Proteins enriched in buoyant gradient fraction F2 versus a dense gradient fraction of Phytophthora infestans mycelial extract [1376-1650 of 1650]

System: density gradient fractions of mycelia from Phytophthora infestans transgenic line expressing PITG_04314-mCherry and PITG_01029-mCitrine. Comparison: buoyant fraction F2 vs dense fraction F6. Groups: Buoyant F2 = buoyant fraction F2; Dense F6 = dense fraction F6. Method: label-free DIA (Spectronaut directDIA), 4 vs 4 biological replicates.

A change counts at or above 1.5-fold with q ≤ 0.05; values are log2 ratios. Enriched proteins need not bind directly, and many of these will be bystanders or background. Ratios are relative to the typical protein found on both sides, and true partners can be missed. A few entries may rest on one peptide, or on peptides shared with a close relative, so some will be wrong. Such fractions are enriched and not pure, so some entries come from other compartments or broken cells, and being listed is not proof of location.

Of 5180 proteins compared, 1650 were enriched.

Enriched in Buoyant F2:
* PITG_11656 – long-chain-fatty-acid-CoA ligase, putative — +1.7, 4/4 agree, q=0.02
* PITG_06912 – Amino Acid/Auxin Permease (AAAP) Family — +1.7, 4/4 agree, q=0.02
* PITG_17359 – calcium/calmodulin-dependent protein kinase kinase, putative — +1.7, 4/4 agree, q=0.01
* PITG_11350 – PexRD2 family secreted RxLR effector peptide, putative — +1.7, 4/4 agree, q=0.05
* PITG_15830 – conserved hypothetical protein — +1.7, 4/4 agree, q=0.03
* PITG_01429 – serine protease family S33, putative — +1.7, 4/4 agree, q=0.02
* PITG_00048 – conserved hypothetical protein — +1.7, 4/4 agree, q=0.03
* PITG_03404 – conserved hypothetical protein — +1.7, 4/4 agree, q=0.01
* PITG_17637 – Type II (General) Secretory Pathway (IISP) Family — +1.7, 4/4 agree, q=0.007
* PITG_03407 – conserved hypothetical protein — +1.7, 4/4 agree, q=0.006
* PITG_10838 – dolichyl-P-Man:Man(7)GlcNAc(2)-PP-dolichyl- alpha-1,6-mannosyltransferase, putative — +1.7, 4/4 agree, q=0.03
* PITG_05938 – conserved hypothetical protein — +1.7, 4/4 agree, q=0.002
* PITG_15228 – transmembrane protein, putative — +1.7, 4/4 agree, q=0.04
* PITG_09507 – ADP-ribosylation factor-related protein, putative — +1.7, 4/4 agree, q=0.03
* PITG_17701 – conserved hypothetical protein — +1.7, 4/4 agree, q=0.03
* PITG_06906 – conserved hypothetical protein — +1.7, 4/4 agree, q=0.02
* PITG_18161 – conserved hypothetical protein — +1.7, 4/4 agree, q=0.007
* PITG_01755 – conserved hypothetical protein — +1.7, 4/4 agree, q=0.01
* PITG_11750 – serine/threonine protein phosphatase 2A 59 kDa regulatory subunit B' gamma, putative — +1.7, 4/4 agree, q=0.01
* PITG_08984 – protein kinase, putative — +1.7, 4/4 agree, q=0.02
* PITG_20796 – conserved hypothetical protein — +1.7, 4/4 agree, q=0.008
* PITG_10543 – conserved hypothetical protein — +1.7, 4/4 agree, q=0.04
* PITG_02137 – serine/threonine-protein phosphatase 2A 65 kDa regulatory subunit A, putative — +1.7, 4/4 agree, q=0.0004
* PITG_19023 – NADH-cytochrome b5 reductase, putative — +1.7, 4/4 agree, q=0.001
* PITG_08411 – conserved hypothetical protein — +1.7, 4/4 agree, q=0.03
* PITG_09260 – conserved hypothetical protein — +1.7, 4/4 agree, q=0.03
* PITG_16102 – homocysteine S-methyltransferase, putative — +1.7, 4/4 agree, q=0.02
* PITG_07422 – conserved hypothetical protein — +1.7, 4/4 agree, q=0.005
* PITG_10979 – elongation factor 1-gamma, putative — +1.7, 4/4 agree, q=0.0006
* PITG_15834 – transmembrane protein, putative — +1.7, 4/4 agree, q=0.005
* PITG_14407 – conserved hypothetical protein — +1.7, 4/4 agree, q=0.04
* PITG_17593 – conserved hypothetical protein — +1.7, 4/4 agree, q=0.004
* PITG_08306 – myosin-like protein — +1.7, 4/4 agree, q=0.02
* PITG_00931 – conserved hypothetical protein — +1.7, 4/4 agree, q=0.02
* PITG_13305 – aldose 1-epimerase, putative — +1.7, 4/4 agree, q=0.03
* PITG_12149 – conserved hypothetical protein — +1.7, 4/4 agree, q=0.03
* PITG_15039 – secreted RxLR effector peptide protein, putative — +1.7, 4/4 agree, q=0.04
* PITG_03759 – conserved hypothetical protein — +1.7, 4/4 agree, q=0.007
* PITG_00274 – ryanodine-inositol 1,4,5-triphosphate receptor Ca2 channel (RIR-CaC) family protein — +1.6, 4/4 agree, q=0.02
* PITG_04781 – conserved hypothetical protein — +1.6, 4/4 agree, q=0.009
* PITG_02734 – conserved hypothetical protein — +1.6, 4/4 agree, q=0.03
* PITG_11060 – conserved hypothetical protein — +1.6, 4/4 agree, q=0.007
* PITG_16062 – conserved hypothetical protein — +1.6, 4/4 agree, q=0.01
* PITG_12905 – transmembrane protein, putative — +1.6, 4/4 agree, q=0.007
* PITG_09930 – type II inositol-3,4-bisphosphate 4-phosphatase, putative — +1.6, 4/4 agree, q=0.01
* PITG_06369 – myosin-like protein — +1.6, 4/4 agree, q=0.003
* PITG_11012 – conserved hypothetical protein — +1.6, 4/4 agree, q=0.02
* PITG_16900 – cleft lip and palate transmembrane family protein — +1.6, 4/4 agree, q=0.02
* PITG_01957 – serine/threonine-protein phosphatase 2B catalytic subunit, putative — +1.6, 4/4 agree, q=0.03
* PITG_05748 – conserved hypothetical protein — +1.6, 4/4 agree, q=0.04
* PITG_06322 – myosin-like protein — +1.6, 4/4 agree, q=0.005
* PITG_03632 – H - or Na -translocating F-type, V-type and A-type ATPase (F-ATPase) Superfamily — +1.6, 4/4 agree, q=0.02
* PITG_12120 – NPL4-like protein — +1.6, 4/4 agree, q=0.03
* PITG_17257 – carbohydrate esterase, putative — +1.6, 4/4 agree, q=0.0008
* PITG_01070 – conserved hypothetical protein — +1.6, 4/4 agree, q=0.02
* PITG_14874 – 6 snRNA-associated Sm-like protein, putative — +1.6, 4/4 agree, q=0.02
* PITG_13438 – conserved hypothetical protein — +1.6, 4/4 agree, q=0.03
* PITG_18311 – glutathione peroxidase 1 — +1.6, 4/4 agree, q=0.004
* PITG_15778 – diphosphomevalonate decarboxylase — +1.6, 4/4 agree, q=0.02
* PITG_11126 – conserved hypothetical protein — +1.6, 4/4 agree, q=0.04
* PITG_10864 – conserved hypothetical protein — +1.6, 4/4 agree, q=0.03
* PITG_01313 – conserved hypothetical protein — +1.6, 4/4 agree, q=0.007
* PITG_02380 – C2 domain-containing protein, putative — +1.6, 4/4 agree, q=0.01
* PITG_20200 – vacuolar protein sorting-associated protein, putative — +1.6, 4/4 agree, q=0.03
* PITG_10726 – conserved hypothetical protein — +1.6, 3/3 agree, q=0.04
* PITG_16733 – conserved hypothetical protein — +1.6, 4/4 agree, q=0.03
* PITG_06118 – V-type proton ATPase subunit B, putative — +1.6, 4/4 agree, q=0.003
* PITG_15771 – hsp70-like protein — +1.6, 4/4 agree, q=0.002
* PITG_09378 – conserved hypothetical protein — +1.6, 4/4 agree, q=0.02
* PITG_00747 – hydroxymethylglutaryl-CoA lyase, mitochondrial precursor — +1.6, 4/4 agree, q=0.004
* PITG_02731 – conserved hypothetical protein — +1.6, 4/4 agree, q=0.04
* PITG_02273 – conserved hypothetical protein — +1.6, 4/4 agree, q=0.05
* PITG_07035 – CDK5 regulatory subunit-associated protein 1 — +1.6, 4/4 agree, q=0.02
* PITG_06692 – serine protease family S09X, putative — +1.6, 4/4 agree, q=0.04
* PITG_00632 – dolichyl-diphosphooligosaccharide-protein glycosyltransferase subunit STT3A, putative — +1.5, 4/4 agree, q=0.02
* PITG_11767 – phosphoacetylglucosamine mutase, putative — +1.5, 4/4 agree, q=0.0003
* PITG_00058 – protease inhibitor EpiC4 — +1.5, 4/4 agree, q=0.005
* PITG_21182 – apoptosis-inducing factor 1, putative — +1.5, 4/4 agree, q=0.003
* PITG_02001 – conserved hypothetical protein — +1.5, 4/4 agree, q=0.02
* PITG_01164 – glucan 1,3-beta-glucosidase, putative — +1.5, 4/4 agree, q=0.04
* PITG_00264 – Delta(3,5)-Delta(2,4)-dienoyl-CoA isomerase, putative — +1.5, 4/4 agree, q=0.03
* PITG_00953 – trafficking protein particle complex subunit 6B — +1.5, 4/4 agree, q=0.02
* PITG_09483 – conserved hypothetical protein — +1.5, 3/3 agree, q=0.03
* PITG_08059 – conserved hypothetical protein — +1.5, 4/4 agree, q=0.03
* PITG_14084 – catechol O-methyltransferase, putative — +1.5, 4/4 agree, q=0.03
* PITG_12881 – dolichyl-diphosphooligosaccharide-protein glycosyltransferase subunit, putative — +1.5, 4/4 agree, q=0.008
* PITG_12913 – conserved hypothetical protein — +1.5, 4/4 agree, q=0.02
* PITG_05578 – catalase-peroxidase, putative — +1.5, 4/4 agree, q=0.03
* PITG_13490 – urocanase, putative — +1.5, 4/4 agree, q=0.02
* PITG_11451 – conserved hypothetical protein — +1.5, 4/4 agree, q=0.008
* PITG_16203 – purine nucleoside phosphorylase 1 — +1.5, 4/4 agree, q=0.03
* PITG_15045 – trans-2-enoyl-CoA reductase, putative — +1.5, 4/4 agree, q=0.005
* PITG_01982 – conserved hypothetical protein — +1.5, 4/4 agree, q=0.04
* PITG_14574 – conserved hypothetical protein — +1.5, 4/4 agree, q=0.03
* PITG_13399 – asparagine synthetase — +1.5, 4/4 agree, q=0.001
* PITG_04441 – 3-isopropylmalate dehydrogenase — +1.5, 4/4 agree, q=0.009
* PITG_14637 – conserved hypothetical protein — +1.5, 4/4 agree, q=0.005
* PITG_16312 – vacuolar protein sorting-associated protein 53 — +1.5, 4/4 agree, q=0.009
* PITG_18656 – conserved hypothetical protein — +1.5, 4/4 agree, q=0.04
* PITG_09815 – anthranilate synthase component 2, putative — +1.5, 4/4 agree, q=0.009
* PITG_09566 – inositol monophosphatase, putative — +1.5, 4/4 agree, q=0.004
* PITG_08367 – conserved hypothetical protein — +1.5, 4/4 agree, q=0.02
* PITG_15142 – secreted RxLR effector peptide protein, putative — +1.5, 4/4 agree, q=0.03
* PITG_03144 – conserved hypothetical protein — +1.5, 4/4 agree, q=0.02
* PITG_02447 – conserved hypothetical protein — +1.5, 4/4 agree, q=0.02
* PITG_05476 – flavin-binding monooxygenase-like protein — +1.5, 4/4 agree, q=0.01
* PITG_02266 – ER degradation-enhancing alpha-mannosidase-like protein — +1.5, 4/4 agree, q=0.02
* PITG_00878 – 2OG-Fe(II) oxygenase superfamily protein — +1.5, 4/4 agree, q=0.03
* PITG_18991 – conserved hypothetical protein — +1.5, 4/4 agree, q=0.008
* PITG_02975 – conserved hypothetical protein — +1.5, 4/4 agree, q=0.02
* PITG_18641 – conserved hypothetical protein — +1.5, 4/4 agree, q=0.03
* PITG_07011 – conserved hypothetical protein — +1.5, 4/4 agree, q=0.03
* PITG_01318 – peptidyl-prolyl cis-trans isomerase, putative — +1.5, 4/4 agree, q=0.02
* PITG_00390 – conserved hypothetical protein — +1.5, 4/4 agree, q=0.03
* PITG_17753 – NADP-dependent malic enzyme — +1.5, 4/4 agree, q=0.009
* PITG_04934 – enoyl-CoA hydratase/isomerase family, putative — +1.4, 4/4 agree, q=0.02
* PITG_02827 – ras-like GTP-binding protein — +1.4, 4/4 agree, q=0.004
* PITG_00484 – conserved hypothetical protein — +1.4, 4/4 agree, q=0.04
* PITG_01446 – conserved hypothetical protein — +1.4, 3/3 agree, q=0.03
* PITG_21521 – conserved hypothetical protein — +1.4, 4/4 agree, q=0.03
* PITG_10659 – conserved hypothetical protein — +1.4, 4/4 agree, q=0.05
* PITG_10160 – NADPH-cytochrome P450 reductase, putative — +1.4, 4/4 agree, q=0.003
* PITG_01425 – coronin-like protein — +1.4, 4/4 agree, q=0.04
* PITG_08301 – conserved hypothetical protein — +1.4, 4/4 agree, q=0.003
* PITG_05156 – secretory protein OPEL — +1.4, 4/4 agree, q=0.007
* PITG_16760 – elongation of very long chain fatty acids protein, putative — +1.4, 4/4 agree, q=0.009
* PITG_18080 – phosphoglycerate mutase — +1.4, 4/4 agree, q=0.02
* PITG_10794 – conserved oligomeric Golgi complex subunit 6, putative — +1.4, 4/4 agree, q=0.02
* PITG_02039 – EF-1 guanine nucleotide exchange domain-containing protein, putative — +1.4, 4/4 agree, q=0.02
* PITG_01260 – S-phase kinase-associated protein 1A — +1.4, 4/4 agree, q=0.01
* PITG_09770 – conserved hypothetical protein — +1.4, 4/4 agree, q=0.02
* PITG_02998 – S-adenosyl-L-methionine-dependent methyltransferase, putative — +1.4, 4/4 agree, q=0.006
* PITG_08570 – serine protease family S28, putative — +1.4, 4/4 agree, q=0.004
* PITG_03754 – protein kinase, putative — +1.4, 4/4 agree, q=0.01
* PITG_07424 – cytochrome P450, putative — +1.4, 4/4 agree, q=0.03
* transcript=PITG_04314-mCherry — +1.4, 4/4 agree, q=0.002
* PITG_18185 – phospholipase D, Pi-sPLD-like-1 — +1.4, 4/4 agree, q=0.03
* PITG_16360 – lysosomal Pro-X carboxypeptidase, putative — +1.4, 4/4 agree, q=0.006
* PITG_03927 – conserved hypothetical protein — +1.4, 4/4 agree, q=0.05
* PITG_12958 – conserved hypothetical protein — +1.4, 4/4 agree, q=0.02
* PITG_09863 – septum site-determining protein minD — +1.4, 4/4 agree, q=0.02
* PITG_11366 – F-actin-capping protein subunit beta, putative — +1.4, 4/4 agree, q=0.03
* PITG_07552 – N(6)-adenine-specific DNA methyltransferase, putative — +1.4, 4/4 agree, q=0.01
* PITG_09870 – metalloprotease family M13, putative — +1.4, 4/4 agree, q=0.02
* PITG_15959 – conserved hypothetical protein — +1.3, 4/4 agree, q=0.008
* PITG_04425 – ubiquitin-conjugating enzyme E2, putative — +1.3, 4/4 agree, q=0.01
* PITG_10974 – elongation factor 1-gamma, putative — +1.3, 4/4 agree, q=0.007
* PITG_16688 – conserved hypothetical protein — +1.3, 4/4 agree, q=0.04
* PITG_00221 – tryptophan synthase, putative — +1.3, 4/4 agree, q=0.02
* PITG_00490 – protein phosphatase 2C, putative — +1.3, 4/4 agree, q=0.003
* PITG_05356 – maleylacetoacetate isomerase — +1.3, 4/4 agree, q=0.02
* PITG_01245 – chorismate mutase, putative — +1.3, 4/4 agree, q=0.02
* PITG_05667 – vacuolar protein sorting-associated protein, putative — +1.3, 4/4 agree, q=0.03
* PITG_05373 – alcohol dehydrogenase class-3, putative — +1.3, 4/4 agree, q=0.002
* PITG_20347 – Drug/Metabolite Transporter (DMT) Superfamily — +1.3, 4/4 agree, q=0.04
* PITG_17710 – charged multivesicular body protein 1b-2 — +1.3, 4/4 agree, q=0.03
* PITG_08704 – fatty acid desaturase, putative — +1.3, 4/4 agree, q=0.008
* PITG_07286 – phosphatidylinositol kinase — +1.3, 4/4 agree, q=0.002
* PITG_11712 – neutral alpha-glucosidase, putative — +1.3, 4/4 agree, q=0.005
* PITG_07700 – conserved hypothetical protein — +1.3, 4/4 agree, q=0.02
* PITG_06285 – conserved hypothetical protein — +1.3, 4/4 agree, q=0.008
* PITG_14181 – long-chain fatty acid transporter, putative — +1.3, 4/4 agree, q=0.007
* PITG_09783 – conserved hypothetical protein — +1.3, 4/4 agree, q=0.005
* PITG_17401 – conserved hypothetical protein — +1.3, 4/4 agree, q=0.02
* PITG_02598 – conserved hypothetical protein — +1.3, 4/4 agree, q=0.02
* PITG_03804 – myosin-like protein — +1.3, 4/4 agree, q=0.001
* PITG_07792 – ATP synthase subunit delta', putative — +1.3, 4/4 agree, q=0.02
* PITG_03724 – pyruvate, phosphate dikinase, putative — +1.3, 4/4 agree, q=0.001
* PITG_00828 – phosphatidylinositol kinase (PIK-5) — +1.3, 3/3 agree, q=0.02
* PITG_02586 – conserved hypothetical protein — +1.3, 4/4 agree, q=0.006
* PITG_13960 – endoribonuclease L-PSP, putative — +1.3, 4/4 agree, q=0.05
* PITG_19096 – phospho-2-dehydro-3-deoxyheptonate aldolase — +1.3, 4/4 agree, q=0.007
* PITG_22958 – conserved hypothetical protein — +1.3, 4/4 agree, q=0.01
* PITG_00910 – EF-1 guanine nucleotide exchange domain-containing protein, putative — +1.3, 4/4 agree, q=0.009
* PITG_11524 – serine protease family S10, putative — +1.3, 4/4 agree, q=0.02
* PITG_06619 – ADP-ribosylation factor family — +1.3, 4/4 agree, q=0.006
* PITG_22661 – Nitric oxide dioxygenase (Pi-NOD1) — +1.2, 4/4 agree, q=0.01
* PITG_12915 – sorting nexin, putative — +1.2, 4/4 agree, q=0.05
* PITG_13265 – adenosine kinase — +1.2, 4/4 agree, q=0.01
* PITG_03698 – enolase — +1.2, 4/4 agree, q=0.006
* PITG_03027 – UDP-N-acetylhexosamine pyrophosphorylase, putative — +1.2, 4/4 agree, q=0.007
* PITG_13007 – conserved hypothetical protein — +1.2, 4/4 agree, q=0.01
* PITG_11226 – conserved hypothetical protein — +1.2, 4/4 agree, q=0.02
* PITG_10866 – spermidine synthase, putative — +1.2, 4/4 agree, q=0.01
* PITG_01985 – iron/zinc purple acid phosphatase-like protein — +1.2, 4/4 agree, q=0.02
* PITG_12990 – glutathione transferase, theta class — +1.2, 4/4 agree, q=0.003
* PITG_00160 – conserved hypothetical protein — +1.2, 4/4 agree, q=0.05
* PITG_19665 – conserved hypothetical protein — +1.2, 4/4 agree, q=0.02
* PITG_12289 – H - or Na -translocating F-type, V-type and A-type ATPase (F-ATPase) Superfamily — +1.2, 4/4 agree, q=0.01
* PITG_18538 – 3-isopropylmalate dehydratase large subunit, putative — +1.2, 4/4 agree, q=0.03
* PITG_09817 – ribose-phosphate pyrophosphokinase — +1.2, 4/4 agree, q=0.005
* PITG_00462 – pseudouridylate synthase, putative — +1.2, 3/3 agree, q=0.04
* PITG_12682 – cytochrome c — +1.2, 4/4 agree, q=0.05
* PITG_17778 – calcium/calmodulin-dependent protein kinase II — +1.2, 4/4 agree, q=0.008
* PITG_06608 – ubiquitin-conjugating enzyme E2, putative — +1.2, 4/4 agree, q=0.04
* PITG_17003 – choline/ethanolamine kinase, putative — +1.2, 4/4 agree, q=0.04
* PITG_09453 – conserved hypothetical protein — +1.2, 4/4 agree, q=0.04
* PITG_02199 – conserved hypothetical protein — +1.1, 4/4 agree, q=0.02
* PITG_08094 – inorganic pyrophosphatase — +1.1, 4/4 agree, q=0.03
* PITG_19164 – Mitochondrial Protein Translocase (MPT) Family — +1.1, 4/4 agree, q=0.01
* PITG_17908 – urease accessory protein ureG, putative — +1.1, 4/4 agree, q=0.01
* PITG_16226 – conserved hypothetical protein — +1.1, 4/4 agree, q=0.02
* PITG_00488 – conserved hypothetical protein — +1.1, 4/4 agree, q=0.05
* PITG_10343 – conserved hypothetical protein — +1.1, 4/4 agree, q=0.02
* PITG_08711 – hsp90-like protein — +1.1, 4/4 agree, q=0.01
* PITG_12259 – lysosomal Pro-X carboxypeptidase, putative — +1.1, 4/4 agree, q=0.03
* PITG_01940 – triosephosphate isomerase/glyceraldehyde-3-phosphate dehydrogenase, putative — +1.1, 4/4 agree, q=0.003
* PITG_16732 – conserved hypothetical protein — +1.1, 4/4 agree, q=0.03
* PITG_15873 – NADH-cytochrome b5 reductase — +1.1, 4/4 agree, q=0.03
* PITG_23205 – 4-nitrophenylphosphatase, putative — +1.1, 4/4 agree, q=0.02
* PITG_18735 – vacuolar protein sorting-associated protein, putative — +1.1, 4/4 agree, q=0.02
* PITG_08491 – 12-oxophytodienoate reductase, putative — +1.1, 4/4 agree, q=0.01
* PITG_05263 – guanine deaminase, putative — +1.1, 4/4 agree, q=0.03
* PITG_01477 – myosin-like protein — +1.1, 4/4 agree, q=0.003
* PITG_07153 – serine protease family S10, putative — +1.1, 4/4 agree, q=0.02
* PITG_11996 – conserved hypothetical protein — +1.1, 4/4 agree, q=0.02
* PITG_21395 – CBL-interacting serine/threonine-protein kinase, putative — +1.1, 4/4 agree, q=0.007
* PITG_14180 – glutamine synthetase — +1.1, 4/4 agree, q=0.004
* PITG_10451 – conserved hypothetical protein — +1.1, 4/4 agree, q=0.05
* PITG_08600 – vesicle-fusing ATPase, putative — +1.1, 4/4 agree, q=0.006
* PITG_14697 – cystathionine beta-synthase — +1.1, 4/4 agree, q=0.005
* PITG_00518 – nucleoredoxin, putative — +1.1, 4/4 agree, q=0.02
* PITG_03593 – alanine aminotransferase 2 — +1.1, 4/4 agree, q=0.01
* PITG_18011 – conserved hypothetical protein — +1.1, 4/4 agree, q=0.02
* PITG_10921 – conserved hypothetical protein — +1.1, 4/4 agree, q=0.03
* PITG_08810 – conserved hypothetical protein — +1.1, 4/4 agree, q=0.03
* PITG_17717 – nuclear migration protein nudC, putative — +1.1, 4/4 agree, q=0.01
* PITG_15998 – phospholipase A-2-activating protein, putative — +1.0, 4/4 agree, q=0.02
* PITG_00764 – V-type proton ATPase subunit H, putative — +1.0, 4/4 agree, q=0.02
* PITG_06693 – trifunctional enzyme subunit alpha, putative — +1.0, 4/4 agree, q=0.02
* PITG_13749 – 2,3-bisphosphoglycerate-dependent phosphoglycerate mutase — +1.0, 4/4 agree, q=0.03
* PITG_11086 – HIT domain-containing protein, putative — +1.0, 4/4 agree, q=0.02
* PITG_12575 – autophagocytosis associated protein, putative — +1.0, 4/4 agree, q=0.01
* PITG_02687 – conserved hypothetical protein — +1.0, 4/4 agree, q=0.05
* PITG_11138 – fumarate reductase flavoprotein subunit, putative — +1.0, 4/4 agree, q=0.02
* PITG_00593 – monooxygenase, putative — +1.0, 4/4 agree, q=0.02
* PITG_20491 – fumarylacetoacetase — +1.0, 4/4 agree, q=0.03
* PITG_11424 – conserved hypothetical protein — +1.0, 4/4 agree, q=0.03
* PITG_07038 – serine/threonine-protein phosphatase ppe1 — +1.0, 4/4 agree, q=0.05
* PITG_01408 – D-isomer specific 2-hydroxyacid dehydrogenase, putative — +1.0, 4/4 agree, q=0.01
* PITG_16864 – conserved hypothetical protein — +1.0, 4/4 agree, q=0.02
* PITG_16956 – transglutaminase elicitor, putative — +1.0, 4/4 agree, q=0.02
* PITG_09400 – pyruvate kinase — +1.0, 4/4 agree, q=0.005
* PITG_05582 – glutathione S-transferase, putative — +1.0, 4/4 agree, q=0.03
* PITG_01237 – conserved hypothetical protein — +1.0, 4/4 agree, q=0.04
* PITG_20562 – RAC family serine/threonine-protein kinase — +1.0, 4/4 agree, q=0.03
* PITG_02281 – conserved hypothetical protein — +1.0, 4/4 agree, q=0.02
* PITG_18288 – endoribonuclease L-PSP, putative — +1.0, 4/4 agree, q=0.03
* PITG_15652 – H/ACA ribonucleoprotein complex subunit, putative — +0.9, 4/4 agree, q=0.02
* PITG_17725 – conserved hypothetical protein — +0.9, 4/4 agree, q=0.02
* PITG_04661 – L-aminoadipate-semialdehyde dehydrogenase large subunit, putative — +0.9, 4/4 agree, q=0.009
* PITG_15735 – protein kinase, putative — +0.9, 4/4 agree, q=0.01
* PITG_14492 – NmrA-like family protein, putative — +0.9, 4/4 agree, q=0.02
* PITG_01788 – ubiquitin activating enzyme, E1 family, putative — +0.9, 4/4 agree, q=0.02
* PITG_18414 – phosphoglucomutase — +0.9, 4/4 agree, q=0.01
* PITG_09348 – glutaredoxin, putative — +0.9, 4/4 agree, q=0.03
* PITG_00183 – dynamin-2 — +0.9, 4/4 agree, q=0.04
* PITG_02038 – fructose 1,6 bisphosphatase — +0.9, 4/4 agree, q=0.04
* PITG_10198 – adenosylhomocysteinase — +0.8, 4/4 agree, q=0.02
* PITG_00263 – conserved hypothetical protein — +0.8, 4/4 agree, q=0.02
* PITG_00566 – uroporphyrinogen decarboxylase, putative — +0.8, 4/4 agree, q=0.04
* PITG_09285 – conserved hypothetical protein — +0.8, 4/4 agree, q=0.02
* PITG_00289 – glutamate carboxypeptidase, putative — +0.8, 4/4 agree, q=0.05
* PITG_12157 – conserved hypothetical protein — +0.8, 4/4 agree, q=0.03
* PITG_20994 – conserved hypothetical protein — +0.8, 4/4 agree, q=0.03
* PITG_17445 – glycerol kinase 1 — +0.8, 4/4 agree, q=0.02
* PITG_17608 – spermine synthase, putative — +0.8, 4/4 agree, q=0.03
* PITG_14231 – importin subunit alpha, putative — +0.8, 4/4 agree, q=0.03
* PITG_06450 – myosin-like protein — +0.8, 4/4 agree, q=0.02
* PITG_09404 – myosin-like protein — +0.8, 4/4 agree, q=0.02
* PITG_04500 – nucleosome assembly protein 1 — +0.8, 4/4 agree, q=0.02
* PITG_06891 – S-formylglutathione hydrolase, putative — +0.8, 4/4 agree, q=0.03
* PITG_18375 – UDP-glucose 6-dehydrogenase — +0.8, 4/4 agree, q=0.04
* PITG_05318 – N-(5'-phosphoribosyl)anthranilate isomerase indole-3-glycerol-phosphate synthase, putative — +0.7, 4/4 agree, q=0.04
* PITG_07400 – 2,3-bisphosphoglycerate-dependent phosphoglycerate mutase — +0.6, 4/4 agree, q=0.05